## PARL (Presenilin associated rhomboid like) in Canis lupus

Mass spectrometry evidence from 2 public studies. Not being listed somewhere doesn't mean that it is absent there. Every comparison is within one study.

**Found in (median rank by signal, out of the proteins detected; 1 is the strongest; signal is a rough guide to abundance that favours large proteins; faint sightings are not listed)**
- endothelial colony-forming cells: rank 4800 of 7200 (1 study)

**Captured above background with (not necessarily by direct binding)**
- claudin 10b pull-down vs GFP alone, in anti-GFP pull-downs from MDCK-C7 cells expressing tagged human claudins or GFP: 7.5x (n=4)
- claudin 12 pull-down vs GFP alone, in anti-GFP pull-downs from MDCK-C7 cells expressing tagged human claudins or GFP: quantified only in Claudin 12 (n=4)
- claudin 18.1 pull-down vs GFP alone, in anti-GFP pull-downs from MDCK-C7 cells expressing tagged human claudins or GFP: 5x (n=4)